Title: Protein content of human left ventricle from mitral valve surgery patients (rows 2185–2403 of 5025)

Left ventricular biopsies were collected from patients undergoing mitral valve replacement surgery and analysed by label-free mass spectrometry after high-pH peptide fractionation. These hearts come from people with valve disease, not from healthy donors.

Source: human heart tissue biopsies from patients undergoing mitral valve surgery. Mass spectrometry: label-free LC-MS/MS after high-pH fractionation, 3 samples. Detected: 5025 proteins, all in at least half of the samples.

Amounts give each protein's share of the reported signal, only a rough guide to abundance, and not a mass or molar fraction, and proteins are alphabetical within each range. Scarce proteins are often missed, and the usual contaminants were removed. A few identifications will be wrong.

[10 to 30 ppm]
Gene,Accession,Protein name
ABCF1,Q8NE71,ATP-binding cassette sub-family F member 1
ACACA,Q13085,Acetyl-CoA carboxylase 1
ADA,P00813,Adenosine deaminase
ADAR,P55265,Double-stranded RNA-specific adenosine deaminase
ADI1,Q9BV57,Acireductone dioxygenase
AHNAK2,Q8IVF2,Protein AHNAK2
AKAP13,Q12802,A-kinase anchor protein 13
ALDH16A1,Q8IZ83,Aldehyde dehydrogenase family 16 member A1
ALYREF,ENSP00000421592,Aly/REF export factor
API5,Q9BZZ5,Apoptosis inhibitor 5
APOC2,P02655,Apolipoprotein C-II
APOL2,Q9BQE5,Apolipoprotein L2
ARHGAP17,Q68EM7,Rho GTPase-activating protein 17
ARMCX2,Q7L311,Armadillo repeat-containing X-linked protein 2
ARSB,P15848,Arylsulfatase B
ARVCF,O00192,Splicing regulator ARVCF
ATE1,O95260,Arginyl-tRNA--protein transferase 1
ATG3,Q9NT62,Ubiquitin-like-conjugating enzyme ATG3
ATP2B1,P20020,Plasma membrane calcium-transporting ATPase 1
B3GLCT,Q6Y288,"Beta-1,3-glucosyltransferase"
BOLA2,Q9H3K6,BolA-like protein 2
BPNT2,Q9NX62,"Golgi-resident adenosine 3',5'-bisphosphate 3'-phosphatase"
C8G,ENSP00000224181,"complement component 8, gamma polypeptide"
CA3,P07451,Carbonic anhydrase 3
CARHSP1,Q9Y2V2,Calcium-regulated heat-stable protein 1
CCAR2,Q8N163,Cell cycle and apoptosis regulator protein 2
CCDC91,Q7Z6B0,Coiled-coil domain-containing protein 91
CCDC93,Q567U6,Coiled-coil domain-containing protein 93
CD151,P48509,CD151 antigen
CD81,P60033,CD81 antigen
CDC42BPB,Q9Y5S2,Serine/threonine-protein kinase MRCK beta
CDK18,Q07002,Cyclin-dependent kinase 18
CDK5RAP3,Q96JB5,CDK5 regulatory subunit-associated protein 3
CHORDC1,Q9UHD1,Cysteine and histidine-rich domain-containing protein 1
CLPX,O76031,"ATP-dependent clpX-like chaperone, mitochondrial"
CLTA,P09496,Clathrin light chain A
CMA1,P23946,Chymase
COL1A1,P02452,Collagen alpha-1(I) chain
COL4A2,P08572,Collagen alpha-2(IV) chain
COMMD9,Q9P000,COMM domain-containing protein 9
COMP,P49747,Cartilage oligomeric matrix protein
COPE,O14579,Coatomer subunit epsilon
CORO1A,P31146,Coronin-1A
CORO6,Q6QEF8,Coronin-6
CPOX,ENSP00000264193,coproporphyrinogen oxidase
CPQ,Q9Y646,Carboxypeptidase Q
CSNK2B,P67870,Casein kinase II subunit beta
CSPG4,Q6UVK1,Chondroitin sulfate proteoglycan 4
CST3,P01034,Cystatin-C
CUL2,ENSP00000444856,cullin 2
DFFA,O00273,DNA fragmentation factor subunit alpha
DHRS7,Q9Y394,Dehydrogenase/reductase SDR family member 7
DNAJC19,Q96DA6,Mitochondrial import inner membrane translocase subunit TIM14
DNAJC3,Q13217,DnaJ homolog subfamily C member 3
DYNC1I1,O14576,Cytoplasmic dynein 1 intermediate chain 1
DYNLL1,P63167,"Dynein light chain 1, cytoplasmic"
EGFLAM,Q63HQ2,Pikachurin
EIF1AX,P47813,"Eukaryotic translation initiation factor 1A, X-chromosomal"
EIF4E,P06730,Eukaryotic translation initiation factor 4E
ENDOD1,O94919,Endonuclease domain-containing 1 protein
ENG,P17813,Endoglin
ERI3,O43414,ERI1 exoribonuclease 3
FAF2,Q96CS3,FAS-associated factor 2
FARS2,O95363,"Phenylalanine--tRNA ligase, mitochondrial"
FBXO40,Q9UH90,F-box only protein 40
FGF1,P05230,Fibroblast growth factor 1
FSD2,A1L4K1,Fibronectin type III and SPRY domain-containing protein 2
G6PD,P11413,Glucose-6-phosphate 1-dehydrogenase
GATB,O75879,"Glutamyl-tRNA(Gln) amidotransferase subunit B, mitochondrial"
GFER,P55789,FAD-linked sulfhydryl oxidase ALR
GFM2,Q969S9,"Ribosome-releasing factor 2, mitochondrial"
GFPT1,Q06210,Glutamine--fructose-6-phosphate aminotransferase [isomerizing] 1
GJA1,P17302,Gap junction alpha-1 protein
GMPPB,Q9Y5P6,Mannose-1-phosphate guanylyltransferase catalytic subunit beta
GNL3,Q9BVP2,Guanine nucleotide-binding protein-like 3
GOLGB1,Q14789,Golgin subfamily B member 1
H2AZ2/H2AZ1,Q71UI9,Histone H2A.V
HCFC1,P51610,Host cell factor 1
HERC4,Q5GLZ8,Probable E3 ubiquitin-protein ligase HERC4
HEXA,P06865,Beta-hexosaminidase subunit alpha
HK2,P52789,Hexokinase-2
HLA-A,P04439,"HLA class I histocompatibility antigen, A alpha chain"
HOOK3,Q86VS8,Protein Hook homolog 3
HSPA4L,O95757,Heat shock 70 kDa protein 4L
HSPBP1,Q9NZL4,Hsp70-binding protein 1
HSPE1-MOB4,ENSP00000474534,HSPE1-MOB4 readthrough
INPP5A,Q14642,Inositol polyphosphate-5-phosphatase A
IRGQ,Q8WZA9,Immunity-related GTPase family Q protein
IST1,P53990,IST1 homolog
ITSN1,Q15811,Intersectin-1
KANK1,ENSP00000477725,KN motif and ankyrin repeat domains 1
KIAA1217,Q5T5P2,Sickle tail protein homolog
KLKB1,P03952,Plasma kallikrein
KPNA3,O00505,Importin subunit alpha-4
KYAT1,ENSP00000399415,"cysteine conjugate-beta lyase, cytoplasmic"
LGALSL,Q3ZCW2,Galectin-related protein
LIN7C,Q9NUP9,Protein lin-7 homolog C
LMO7,ENSP00000433352,LIM domain 7
LSM2,Q9Y333,U6 snRNA-associated Sm-like protein LSm2
LSM3,P62310,U6 snRNA-associated Sm-like protein LSm3
M6PR,P20645,Cation-dependent mannose-6-phosphate receptor
MAIP1,Q8WWC4,"m-AAA protease-interacting protein 1, mitochondrial"
MAP2K3,P46734,Dual specificity mitogen-activated protein kinase kinase 3
MAP2K4,P45985,Dual specificity mitogen-activated protein kinase kinase 4
MAPKAPK2,P49137,MAP kinase-activated protein kinase 2
MCUR1,Q96AQ8,Mitochondrial calcium uniporter regulator 1
MED12L,Q86YW9,Mediator of RNA polymerase II transcription subunit 12-like protein
MPO,P05164,Myeloperoxidase
MRI1,Q9BV20,Methylthioribose-1-phosphate isomerase
MRPL10,Q7Z7H8,Large ribosomal subunit protein uL10m
MRPL14,Q6P1L8,Large ribosomal subunit protein uL14m
MRPL16,Q9NX20,Large ribosomal subunit protein uL16m
MRPL24,Q96A35,Large ribosomal subunit protein uL24m
MRPL41,Q8IXM3,Large ribosomal subunit protein mL41
MRPL57,Q9BQC6,Large ribosomal subunit protein mL63
MRPL58,Q14197,Large ribosomal subunit protein mL62
MRPS11,P82912,Small ribosomal subunit protein uS11m
MRPS24,Q96EL2,Small ribosomal subunit protein uS3m
MTMR6,Q9Y217,"Phosphatidylinositol-3,5-bisphosphate 3-phosphatase MTMR6"
MTMR9,Q96QG7,Myotubularin-related protein 9
MYOC,Q99972,Myocilin
NAA10,P41227,N-alpha-acetyltransferase 10
NDRG3,Q9UGV2,Protein NDRG3
NT5C1A,Q9BXI3,Cytosolic 5'-nucleotidase 1A
NUBP2,Q9Y5Y2,Cytosolic Fe-S cluster assembly factor NUBP2
NUDT2,P50583,Bis(5'-nucleosyl)-tetraphosphatase [asymmetrical]
NUDT8,Q8WV74,Mitochondrial coenzyme A diphosphatase NUDT8
OAT,P04181,"Ornithine aminotransferase, mitochondrial"
PC,P11498,"Pyruvate carboxylase, mitochondrial"
PDCD10,Q9BUL8,Programmed cell death protein 10
PDK3,ENSP00000387536,"pyruvate dehydrogenase kinase, isozyme 3"
PDXP,Q96GD0,Chronophin
PFDN4,Q9NQP4,Prefoldin subunit 4
PFN2,P35080,Profilin-2
PGAM5,Q96HS1,"Serine/threonine-protein phosphatase PGAM5, mitochondrial"
PGRMC2,O15173,Membrane-associated progesterone receptor component 2
PHGDH,ENSP00000358417,phosphoglycerate dehydrogenase
PHYH,O14832,"Phytanoyl-CoA dioxygenase, peroxisomal"
PIP4K2B,P78356,Phosphatidylinositol 5-phosphate 4-kinase type-2 beta
PLEKHA5,Q9HAU0,Pleckstrin homology domain-containing family A member 5
PPM1F,P49593,Protein phosphatase 1F
PPME1,Q9Y570,Protein phosphatase methylesterase 1
PPP1R3A,Q16821,Protein phosphatase 1 regulatory subunit 3A
PPP2R5A,Q15172,Serine/threonine-protein phosphatase 2A 56 kDa regulatory subunit alpha isoform
PRPSAP1,Q14558,Phosphoribosyl pyrophosphate synthase-associated protein 1
PRRC2C,Q9Y520,Protein PRRC2C
PSPC1,Q8WXF1,Paraspeckle component 1
PTGIS,Q16647,Prostacyclin synthase
PTPRM,P28827,Receptor-type tyrosine-protein phosphatase mu
PTRH2,Q9Y3E5,"Peptidyl-tRNA hydrolase 2, mitochondrial"
PUF60,Q9UHX1,Poly(U)-binding-splicing factor PUF60
PURB,Q96QR8,Transcriptional regulator protein Pur-beta
PVR,ENSP00000402060,poliovirus receptor
PXDN,Q92626,Peroxidasin homolog
RAB3GAP1,Q15042,Rab3 GTPase-activating protein catalytic subunit
RAB5A,P20339,Ras-related protein Rab-5A
RBBP9,O75884,Serine hydrolase RBBP9
RBKS,Q9H477,Ribokinase
RFTN1,Q14699,Raftlin
RHOG,P84095,Rho-related GTP-binding protein RhoG
RHOT2,Q8IXI1,Mitochondrial Rho GTPase 2
RIT2,Q99578,GTP-binding protein Rit2
RPA1,P27694,Replication protein A 70 kDa DNA-binding subunit
RPL24,P83731,Large ribosomal subunit protein eL24
RPS11,P62280,Small ribosomal subunit protein uS17
S100B,P04271,Protein S100-B
SARS2,Q9NP81,"Serine--tRNA ligase, mitochondrial"
SART3,ENSP00000228284,squamous cell carcinoma antigen recognized by T cells 3
SCRN3,Q0VDG4,Secernin-3
SELENOW,P63302,Selenoprotein W
SERPINA7,P05543,Thyroxine-binding globulin
SF3A3,Q12874,Splicing factor 3A subunit 3
SF3B1,O75533,Splicing factor 3B subunit 1
SGCE,O43556,Epsilon-sarcoglycan
SH3RF2,Q8TEC5,E3 ubiquitin-protein ligase SH3RF2
SIRT2,Q8IXJ6,NAD-dependent protein deacetylase sirtuin-2
SKIC2,Q15477,Superkiller complex protein 2
SKIC3,Q6PGP7,Superkiller complex protein 3
SLC25A1,P53007,"Tricarboxylate transport protein, mitochondrial"
SLC25A46,Q96AG3,Mitochondrial outer membrane protein SLC25A46
SNRNP70,P08621,U1 small nuclear ribonucleoprotein 70 kDa
SNRPG,P62308,Small nuclear ribonucleoprotein G
SNTB2,Q13425,Beta-2-syntrophin
SNX9,Q9Y5X1,Sorting nexin-9
SRM,P19623,Spermidine synthase
SRP54,P61011,Signal recognition particle subunit SRP54
SRP72,ENSP00000342181,signal recognition particle 72kDa
SRRM2,Q9UQ35,Serine/arginine repetitive matrix protein 2
SRSF4,Q08170,Serine/arginine-rich splicing factor 4
STAM,Q92783,Signal transducing adapter molecule 1
STAT4,Q14765,Signal transducer and activator of transcription 4
STX12,Q86Y82,Syntaxin-12
SUPV3L1,Q8IYB8,"ATP-dependent RNA helicase SUPV3L1, mitochondrial"
SWAP70,Q9UH65,Switch-associated protein 70
TBRG4,Q969Z0,FAST kinase domain-containing protein 4
THRAP3,Q9Y2W1,Thyroid hormone receptor-associated protein 3
TIAL1,Q01085,Nucleolysin TIAR
TMEM263,Q8WUH6,Transmembrane protein 263
TMX3,Q96JJ7,Protein disulfide-isomerase TMX3
TNS2,Q63HR2,Tensin-2
TNS3,Q68CZ2,Tensin-3
TP53I3,Q53FA7,Quinone oxidoreductase PIG3
TPMT,P51580,Thiopurine S-methyltransferase
TRIP6,Q15654,Thyroid receptor-interacting protein 6
TSTD1,Q8NFU3,Thiosulfate:glutathione sulfurtransferase
TTC38,Q5R3I4,Tetratricopeptide repeat protein 38
TXNDC12,O95881,Thioredoxin domain-containing protein 12
UBE2O,Q9C0C9,(E3-independent) E2 ubiquitin-conjugating enzyme
UBXN6,Q9BZV1,UBX domain-containing protein 6
UFC1,Q9Y3C8,Ubiquitin-fold modifier-conjugating enzyme 1
UGDH,O60701,UDP-glucose 6-dehydrogenase
UQCC6,Q69YU5,Ubiquinol-cytochrome c reductase complex assembly factor 6
USP9X,Q93008,Ubiquitin carboxyl-terminal hydrolase 9X
VPS13A,Q96RL7,Intermembrane lipid transfer protein VPS13A
VPS28,Q9UK41,Vacuolar protein sorting-associated protein 28 homolog
WDR13,Q9H1Z4,WD repeat-containing protein 13
WDR44,Q5JSH3,WD repeat-containing protein 44
WDR77,Q9BQA1,Methylosome protein WDR77
YAP1,P46937,Transcriptional coactivator YAP1